Xenopus tropicalis ndufv2 – NADH dehydrogenase [ubiquinone] flavoprotein 2, mitochondrial

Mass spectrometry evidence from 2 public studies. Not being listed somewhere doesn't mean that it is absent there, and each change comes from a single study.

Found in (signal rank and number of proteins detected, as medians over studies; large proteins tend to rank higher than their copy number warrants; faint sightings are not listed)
embryo [no. 610 of 1900 (1 study)]
toe tip [no. 880 of 2300 (1 study)]
back skin [no. 930 of 2100 (1 study)]
toe tip with claw [no. 990 of 2100 (1 study)]